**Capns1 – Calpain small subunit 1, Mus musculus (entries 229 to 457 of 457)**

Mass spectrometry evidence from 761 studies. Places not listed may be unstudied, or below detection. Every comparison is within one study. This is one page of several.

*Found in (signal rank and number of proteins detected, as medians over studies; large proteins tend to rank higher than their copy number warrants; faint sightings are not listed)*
ventral mesencephalon	rank 860 of 1500 (1 study)
brainstem	rank 1600 of 5000 (2 studies, 950 to 2200)
intestinal organoids	rank 1500 of 4600 (3 studies, 1100 to 2100)
cerebrospinal fluid	rank 1000 of 2000 (2 studies, 680 to 1300)
small intestine epithelium	rank 1500 of 4200 (2 studies, 1300 to 1700)
embryonic cerebral cortex	rank 1800 of 6200 (2 studies, 1400 to 2200)
anterior presomitic mesoderm	rank 2000 of 7500 (1 study)
liver	rank 1600 of 5100 (76 studies, middle half 1400 to 2000)
ML-1 cells	rank 1900 of 7000 (1 study)
somites	rank 2000 of 7500 (1 study)
frontal cortex	rank 1500 of 4200 (3 studies, 940 to 2600)
lens	rank 1300 of 3100 (2 studies, 1200 to 1400)
cortical neurons	rank 1600 of 4900 (7 studies, 1200 to 4600)
cerebral microvessels	rank 1100 of 2300 (1 study)
preCFU-E bone marrow progenitors	rank 1600 of 4400 (1 study)
caudate putamen	rank 920 of 1500 (1 study)
abscess interface (Mus musculus with Staphylococcus aureus)	rank 1100 of 2200 (1 study)
immortalized macrophages	rank 1400 of 3400 (2 studies, 1300 to 1600)
cortical GFP-negative cells	rank 1500 of 3900 (2 studies, 1300 to 1800)
hippocampus	rank 1600 of 4400 (38 studies, middle half 1400 to 1800)
forearm bone	rank 1900 of 6400 (1 study)
kidney tubules	rank 1900 of 6100 (2 studies, 1700 to 2100)
IMG microglial cells	rank 2200 of 7700 (2 studies, 2100 to 2300)
superior mesenteric artery	rank 1200 of 2400 (1 study)
lineage-negative bone marrow cells	rank 1600 of 4000 (1 study)
blastocyst	rank 1700 of 4400 (3 studies, 970 to 2700)
neuroblastoma tumor	rank 2400 of 8200 (2 studies, 2200 to 2500)
Pfa1 embryonic fibroblasts	rank 1100 of 1900 (1 study)
pelvis	rank 2000 of 6100 (1 study)
B16 cells	rank 2000 of 5600 (1 study)
suprachiasmatic nucleus	rank 1000 of 1500 (1 study)
N9 microglia	rank 2100 of 6300 (1 study)
posterior presomitic mesoderm	rank 2300 of 7400 (1 study)
BMA3.1A7 cells	rank 2000 of 5500 (1 study)
retina	rank 1800 of 4500 (9 studies, middle half 1500 to 2100)
muscle satellite cells	rank 1400 of 2700 (1 study)
kidney cortex	rank 1100 of 1700 (1 study)
olfactory bulb	rank 1900 of 4800 (2 studies, 1300 to 2500)
neocortex	rank 2000 of 5100 (1 study)
cortical neurons (Mus musculus with West Nile virus)	rank 2000 of 4800 (1 study)
hippocampal neurons	rank 2600 of 8000 (1 study)
late 2-cell embryo	rank 2100 of 5200 (2 studies, 1800 to 2400)
tail tendon	rank 1400 of 2300 (1 study)
prefrontal cortex	rank 2200 of 5600 (4 studies, 1500 to 2400)
late 1-cell embryo	rank 2200 of 5200 (2 studies, 1700 to 2600)
Y1 cells	rank 1800 of 3400 (1 study)
activated CD4+ T cells	rank 2100 of 4800 (1 study)
MII oocytes	rank 2200 of 5200 (2 studies, 1800 to 2600)
gastric epithelial cells	rank 2000 of 4400 (1 study)
ventral tegmental area	rank 1700 of 3200 (1 study)
oocytes	rank 1800 of 3600 (3 studies, 1000 to 2100)
neural stem cells	rank 1900 of 3700 (4 studies, 850 to 2600)
morula	rank 2000 of 4300 (2 studies, 1400 to 2700)
pluripotent stem cells	rank 2600 of 7000 (1 study)
NSC-34 cells	rank 2500 of 6300 (1 study)
full-grown oocytes	rank 1800 of 3400 (1 study)
embryonic stem cells	rank 2200 of 5000 (25 studies, middle half 1900 to 2900)
MIN6 cells	rank 2400 of 5600 (2 studies, 820 to 3900)
submandibular gland	rank 2000 of 3900 (1 study)
round spermatids	rank 2500 of 6100 (2 studies, 2400 to 2700)
testis	rank 2500 of 5900 (7 studies, 1400 to 3000)
Purkinje cells	rank 1700 of 2600 (1 study)
sublingual gland	rank 2100 of 3900 (1 study)
hepatocytes	rank 2400 of 5300 (4 studies, 1200 to 2900)
medial prefrontal cortex	rank 1700 of 2400 (1 study)
embryo head	rank 2900 of 7400 (1 study)
dentate gyrus granule cell layer	rank 2100 of 3700 (1 study)
spinal cord stem cell cultures	rank 2400 of 4900 (1 study)
hippocampal CA pyramidal cell layer	rank 2100 of 3800 (1 study)
blood progenitor cells	rank 3200 of 8300 (1 study)
bone marrow pro/pre-B cells	rank 2300 of 4200 (1 study)
KPK cells	rank 2200 of 3700 (1 study)
MH22a cells	rank 2900 of 6300 (1 study)
neural retina	rank 2900 of 6200 (2 studies, 2600 to 3300)
Hoxb8 progenitor cells	rank 2600 of 4800 (1 study)
head	rank 3000 of 5800 (1 study)
mixed forebrain culture	rank 2300 of 3300 (1 study)
gastruloids	rank 2900 of 5000 (1 study)
Neuro-2a cells	rank 2400 of 3500 (3 studies, 1200 to 4500)
B16-F10 cells	rank 3600 of 7400 (1 study)
cultured hippocampal neurons	rank 2800 of 4400 (1 study)
retinal progenitor cells	rank 3100 of 4700 (1 study)
forebrain excitatory neurons	rank 3100 of 4700 (1 study)
cancer-associated fibroblasts	rank 3400 of 5500 (1 study)
embryo	rank 3400 of 5400 (2 studies, 3000 to 3700)
spermatogonia	rank 4200 of 7300 (1 study)
primary neurons	rank 4700 of 9200 (1 study)
CGR8 cells	rank 3800 of 6000 (1 study)
colon epithelium (Mus musculus with Citrobacter rodentium)	rank 4200 of 6300 (1 study)
hippocampal graft (Homo sapiens with Mus musculus)	rank 5200 of 7600 (1 study)

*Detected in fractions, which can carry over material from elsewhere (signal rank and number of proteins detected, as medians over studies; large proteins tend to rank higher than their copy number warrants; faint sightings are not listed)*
gonadal white adipocytes, culture medium	rank 220 of 6900 (1 study)
brain microvessels, microvascular fragments	rank 320 of 9100 (1 study)
small intestinal epithelial cells, cytosol	rank 300 of 4900 (1 study)
embryonic fibroblasts, cytoplasm	rank 220 of 2000 (1 study)
C2C12 cells, cytoplasm	rank 420 of 6900 (1 study)
bone marrow, cytoplasm	rank 490 of 7300 (1 study)
pancreas, peptide fraction (molecular weight cut-off filtrate)	rank 130 of 510 (1 study)
bone marrow neutrophils, neutrophil extracellular traps (Mus musculus with SFTS virus)	rank 460 of 4200 (1 study)
lung, soluble fraction	rank 320 of 1900 (1 study)
MC3T3-E1 cells, matrix vesicles	rank 310 of 1600 (1 study)
lung, nuclear extract	rank 670 of 7400 (1 study)
cortical neuron neurites, neurites	rank 580 of 4500 (1 study)
bone marrow neutrophils, neutrophil extracellular traps	rank 610 of 4600 (1 study)
embryonic fibroblasts, membranes	rank 550 of 3700 (1 study)
skeletal muscle, soluble fraction	rank 540 of 3100 (1 study)
lung, insoluble fraction	rank 450 of 2000 (1 study)
iKras PDAC cells, OOPS organic phase	rank 550 of 2800 (1 study)
embryonic fibroblasts, culture medium	rank 500 of 2300 (2 studies, 260 to 750)
tail tendon, soluble fraction	rank 540 of 2600 (1 study)
brain endothelial cells, extracellular vesicles	rank 790 of 4900 (1 study)
E0771 LM2 cells, plasma membrane	rank 660 of 3300 (1 study)
primary myoblasts, cytoplasm	rank 710 of 3800 (1 study)
dermal microvascular endothelial cells, extracellular vesicles	rank 660 of 3300 (1 study)
hepatic stellate cells, cytosol	rank 680 of 3100 (1 study)
mesothelial cells, cytosol	rank 800 of 4200 (1 study)
gastrocnemius muscle, soluble fraction	rank 810 of 4300 (1 study)
heart, membranes	rank 900 of 4900 (1 study)
dental epithelium, nucleus	rank 580 of 2000 (1 study)
SCLC cells, extracellular vesicles	rank 620 of 2300 (1 study)
cortical neuron soma, soma	rank 1100 of 5800 (1 study)
T-cell blasts, T-cell immunological synaptosomes	rank 820 of 3300 (1 study)
hippocampus, cytosol	rank 1300 of 7800 (1 study)
astrocytes, culture medium	rank 860 of 3400 (1 study)
9091 pancreatic cancer cells, culture medium	rank 770 of 2700 (1 study)
lung, extracellular vesicles	rank 760 of 2600 (1 study)
bone marrow, membranes	rank 1400 of 8500 (1 study)
kidney, nuclear extract	rank 1300 of 7200 (1 study)
cerebral cortex, cytosol	rank 1500 of 8200 (1 study)
T-cell blasts, exosomes	rank 1000 of 3500 (1 study)
stem cells, chromatin	rank 1200 of 4300 (1 study)
small intestinal epithelial cells, membranes	rank 1600 of 6400 (1 study)
liver, cytoplasm	rank 1800 of 6600 (1 study)
hippocampus, synaptosomes	rank 2100 of 8100 (1 study)
cerebral cortex, synaptosomes	rank 2200 of 8100 (1 study)

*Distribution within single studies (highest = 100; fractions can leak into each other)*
lung 100, spleen 68, thymus 39, kidney 11
tendon 100, muscle-tendon junction 31, skeletal muscle 19
cultured microglia 100, BV-2 cells 44, microglia 14
lung 100, gonadal adipose tissue 97, subcutaneous white adipose tissue 97, skeletal muscle 62, down to liver 13
sciatic nerve 100, dorsal root ganglion 47, dorsal spinal cord 43, paw skin 25
fractions of neural stem cells: cytosol 100, whole 73, nucleus 15
septum 100, striatum 87, tectum 82, cerebellum 78, down to olfactory bulb 47
fractions of 4T1 cells: 2800 g pellet 100, large extracellular vesicles 39, blebbisomes 21, small extracellular vesicles 13, down to motile vesicles 7

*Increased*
rapamycin vs no rapamycin, both with anti-IgM + anti-CD40 + IL-4, in primary B cells from mouse lymph nodes, activated in culture: 1.5× (n=3)
blastocyst vs full-grown oocyte, in blastocysts from C57BL/6J female x PWK/PhJ male mice, cultured in vitro from 8-cell embryos vs full-grown oocytes of C57BL/6J female mice: 1.7× (n=2)
HFpEF model (high-fat diet plus angiotensin II, vehicle) vs sham control on chow, in blood plasma of aged female C57BL/6J mice: 1.8× (n=6)
leukemia with heterozygous mutant IL7R vs control pro/pre-B cells, in sorted CD45-intermediate B220-intermediate IgM-negative pro- and pre-B cell precursors from bone marrow of mice: 2× (n=3)
leukemia with homozygous mutant IL7R vs control pro/pre-B cells, in sorted CD45-intermediate B220-intermediate IgM-negative pro- and pre-B cell precursors from bone marrow of mice: 2.3× (n=3)
DSS-induced colitis vs healthy control, in colon of adult C57BL/6 mice: 1.7× (n=2)
Elp3 knockout vs control, both with 50 nM rapamycin, in mouse EPP2 pancreatic cancer cells with doxycycline-induced Cas9: 1.5× (n=5)
Rbm20 R636Q knock-in vs wild type, in NP-40 soluble fraction of left ventricles of 14-17 week old mice: 1.3× (n=6)
day 4 neutrophils vs day 0 progenitors, control cells, in neutrophils differentiated from mouse Hoxb8 cells for 4 days vs mouse Hoxb8 cell-derived progenitors, before differentiation: 4.9× (n=3)
Schistosoma mansoni infection (7 weeks) vs uninfected, in paraffin-embedded ileum of female C57BL/6 mice: quantified only in week 7 infected (n=3)
4-OHT-induced Cdk8 deletion (Cdk8/19 knockout) vs ethanol vehicle, in small intestinal organoids from VillinCreER T2 Cdk8 flox/flox Cdk19 knockout mice: 1.6× (n=3)
unilateral ureteral obstruction vs sham operation, in kidney of adult mice: 5.1× (n=5)
ethanol vs untreated, in Bbs4 knockout cells, in mouse kidney medullary (KM) cells: 2.1× (n=3)
K6W-Ub transgenic vs wild type, at postnatal day 1, in whole lenses of postnatal day 1 C57BL/6J mice: 1.3× (n=3)
postnatal day 30 vs postnatal day 1, wild type, in whole lenses of postnatal day 30 C57BL/6J mice vs whole lenses of postnatal day 1 C57BL/6J mice: 1.4× (n=3)
hepatocyte-specific HyD-LIR-Venus expression (Alb-Cre) vs HyD-LIR flox/flox control without Cre, in livers of 5-week-old HyD-LIR flox/flox mice: 1.9×
hepatocyte Tsc1 knockout with RagA GTP vs wild type, in livers of adult female mice after 24 h fasting: 1.4× (n=4)
hepatocyte-specific Atg7 knockout vs control, in cytoplasmic fraction of livers from 3-month-old C57BL/6 mice: 2.4×
hepatocyte Atg7 knockout with p62 S351A vs control, in cytoplasmic fraction of livers from 3-month-old C57BL/6 mice: 2.2×
dTAGV-1 (48 h) vs DMSO, in neural stem cells differentiated in culture from mouse embryonic stem cells with a degron-tagged Mettl9: 1.8× (n=5)
IFN-γ activation vs resting, in phagosomes isolated from RAW264.7 mouse macrophages: 2.4× (n=3)
Pkp2 conditional knockout vs control, in right ventricle of mice: 1.3× (n=5)
round spermatids vs late diplotene spermatocytes, in sorted male germ cells from mouse testis: 2.2× (n=3)
smooth muscle-specific LRP1 knockout vs wild type, in superior mesenteric artery of 14-week-old mice: 2.7× (n=4)
human aromatase overexpression (AROM+) vs wild type, in testis of 11-month-old male mice: 2× (n=3)

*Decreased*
trametinib plus nintedanib (7 days) vs untreated, in secreted proteins in concentrated culture supernatant of mouse 9091 pancreatic cancer cells: 1.6× (n=3)
LPS + IL-4 stimulation vs naive, in primary B cells from mouse lymph nodes, activated in culture: 2.2× (n=3)
activated vs naive, in primary B cells from mouse lymph nodes: 2.2× (n=3)
LPS and IL-4 (24 h) vs naive, in CD19+ B cells sorted from lymph nodes of adult C57BL/6 mice: 2.7× (n=3)
anti-CD40 + IL-4 (40 h) vs naive, in B cells purified from lymph nodes of adult C57BL/6 mice: 3.1× (n=3)
anti-IgM (40 h) vs naive, in B cells purified from lymph nodes of adult C57BL/6 mice: 2.5× (n=3)
anti-IgM + anti-CD40 (40 h) vs naive, in B cells purified from lymph nodes of adult C57BL/6 mice: 3.6× (n=3)
anti-IgM + anti-CD40 + IL-4 (40 h) vs naive, in B cells purified from lymph nodes of adult C57BL/6 mice: 3.6× (n=3)
anti-IgM + IL-4 (40 h) vs naive, in B cells purified from lymph nodes of adult C57BL/6 mice: 2.8× (n=3)
Compound 27 Elovl1 inhibitor (7 days) vs vehicle, in membrane fraction of bone marrow cells from INR leukemic mice co-cultured with bone marrow endothelial cells: 1.5× (n=3)
CD3/CD28 stimulation for 48 h vs not stimulated, Foxk1 knockout, in CD8+ T cells from wild-type mice: 3.2× (n=4)
DSS colitis day 80 vs healthy, in decellularized extracellular matrix of colon from mice: 1.6× (n=5)
wild-type C. rodentium-attached cells (6 dpi) vs uninfected, in EpCAM+ colonic epithelial cells sorted from distal colon of C57BL/6 mice: 2× (n=3)
CRM12 C. rodentium-attached cells (6 dpi) vs uninfected, in EpCAM+ colonic epithelial cells sorted from distal colon of C57BL/6 mice: 2.2× (n=3)
CYLD-deficient vs wild-type, day 4 of reprogramming, in mouse embryonic fibroblasts and early iPSC colonies during reprogramming with Yamanaka factors: 1.5× (n=3)
48 h of epiblast-like cell induction vs untreated, in mouse embryonic stem cells (E14TG2a) differentiated towards epiblast-like cells: 2× (n=4)
72 h of epiblast-like cell induction vs untreated, in mouse embryonic stem cells (E14TG2a) differentiated towards epiblast-like cells: 1.6× (n=4)
epiblast-like cells (48 h differentiation) vs naive embryonic stem cells, both wild type, in epiblast-like cells differentiated for 48 h from mouse J1 embryonic stem cells vs naive mouse J1 embryonic stem cells cultured in 2i/LIF: 1.6× (n=3)
48 h vs 0 h, in mouse embryonic stem cell-derived gastruloids: 1.7× (n=3)
72 h vs 0 h, in mouse embryonic stem cell-derived gastruloids: 2× (n=3)
Kdm5b knockout pool vs wild type, both untreated, in immortalized adult-derived mouse microglial (IMG) cells: 2× (n=3)
Kdm5b knockout pool vs wild type, both with 50 mM ethanol for 24 h, in immortalized adult-derived mouse microglial (IMG) cells: 1.5× (n=3)
Kdm5b knockout pool vs wild type, both with interleukin-4 for 24 h, in immortalized adult-derived mouse microglial (IMG) cells: 1.7× (n=3)
Kdm5b knockout pool vs wild type, both with LPS for 24 h, in immortalized adult-derived mouse microglial (IMG) cells: 1.6× (n=3)
LPS (6 h) vs untreated, in immortalized mouse macrophages (wild type): 2× (n=3)
LPS (24 h) vs untreated, in immortalized mouse macrophages (wild type): 1.6× (n=3)
LPS (6 h) vs untreated, in MARCKS knockout cells, in immortalized mouse macrophages with CRISPR MARCKS knockout: 1.8× (n=3)
LPS (24 h) vs untreated, in MARCKS knockout cells, in immortalized mouse macrophages with CRISPR MARCKS knockout: 1.7× (n=3)
wild-type Citrobacter rodentium infection vs uninfected, in intestinal epithelial cells isolated from the colon of mice: 1.8× (n=2)
p62 T352A knock-in vs p62 wild type, both with hepatocyte Atg7 knockout, in cytoplasmic fraction of livers from 3-month-old C57BL/6 mice: 1.8×
osmotic stress (sucrose 450 mosm/L, 24 h) vs control medium, both mock transfected, in mouse embryonic fibroblast (MEF) cells: 2.1× (n=5)
osmotic stress (sucrose 450 mosm/L, 24 h) vs control medium, both Bpgm knockdown, in mouse embryonic fibroblast (MEF) cells: 1.8× (n=5)
24 h activation with anti-CD3/CD28 vs resting, young mice, in naive CD4+ T cells purified from spleens of mice: 1.9× (n=3)
activated (CD11a-positive) vs control (CD11a-negative) CD4+ T cells, in P2rx7 knockout mice, in flow-sorted splenic CD4+ T cells from Plasmodium chabaudi-infected mice at day 6 of infection: 1.7× (n=3)
corneal abrasion (18 h) vs basal, in Pax6+/+ mice, in tears of adult female mice: 1.7× (n=5)
corneal abrasion (18 h) vs basal, in Pax6+/- mutant mice, in tears of adult female mice: 1.6× (n=5)
corneal abrasion (18 h) vs basal, in Pax6+/- mutant mice, in tears of adult male mice: 1.5× (n=5)

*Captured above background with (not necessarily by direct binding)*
FZD4-BioID pull-down vs GFP-BioID pull-down, in streptavidin pull-downs of V5-FZD4-BioID from mouse bEnd.3 brain endothelial cells vs streptavidin pull-downs of GFP-BioID from mouse bEnd.3 brain endothelial cells: 2.8× (n=2)
Advillin-Cre TurboID vs Cre-negative control, both given biotin water, in streptavidin pull-downs from L3-L5 dorsal root ganglia of adult mice fed biotin water: quantified only in TurboID neurons (n=8)
BIN1 isoform 1-TurboID vs cytosolic TurboID proximity labeling, in streptavidin pull-downs of TurboID-biotinylated proteins from mouse N2a neuroblastoma cells stably expressing TurboID, labelled with 50 µM biotin for 30 min: 2.1× (n=3)

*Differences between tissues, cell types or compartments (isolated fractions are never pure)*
MoVes vs small EVs, in extracellular vesicles from mouse 4T1 breast cancer cells: 1.7× lower (n=3)
MoVes vs large EVs, in extracellular vesicles from mouse 4T1 breast cancer cells: 6.7× lower (n=3)
CD11b-high vs CD11b-low precursors, both from control mice, in Mus musculus bone marrow monocytes: 1.9× higher (n=4)
GFP-positive interneurons vs GFP-negative cells, both sham, in Mus musculus: 1.8× lower (n=6)
RFP-positive vs reporter-negative cells, in FACS-sorted cells from mouse embryonic stem cell-derived gastruloids: 2.4× higher (n=3)
kidney vs liver, ZT4, in Mus musculus nuclear extract: 3× higher (n=3)
kidney vs liver, ZT7, in Mus musculus nuclear extract: 2.7× higher (n=3)
liver vs brain, in Mus musculus: 1.3× lower (n=2)
lung vs kidney, in Mus musculus: 7.9× higher (n=3)
lung vs liver, in Mus musculus membranes: 4.3× higher (n=3)
lung vs liver, ZT7, in Mus musculus nuclear extract: 6.2× higher (n=3)
lung vs liver, ZT10, in Mus musculus nuclear extract: 3.2× higher (n=3)
nucleus vs whole cell input, in mouse neural stem cells: 4.9× lower (n=4)
nucleus vs cytosol, in mouse neural stem cells: 6.6× lower (n=4)
sorted mast cells vs total peritoneal exudate cells, in Mus musculus: 1.8× higher (n=6)
epithelial cell-enriched fraction vs whole jejunum tissue, in Mus musculus: 1.9× lower (n=9)
TIS vs parental cell lysate, in Mus musculus T-cell blasts: 2.3× higher (n=3)
exosomes vs parental cell lysate, in Mus musculus T-cell blasts: 1.7× higher (n=3)
tendon vs central muscle, in soleus muscle of mice, dissected into parts: 5.2× higher (n=4)
tendon vs muscle-tendon junction, in soleus muscle of mice, dissected into parts: 2.8× higher (n=4)
thymus vs spleen, in Mus musculus: 2× lower (n=3)

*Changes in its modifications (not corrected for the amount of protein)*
Y87 phosphotyrosine (O88456): Fgfr2 lacking exon 18 vs full-length Fgfr2, in mouse NMuMG mammary epithelial cells stably expressing the indicated construct: 1.9× higher (n=3)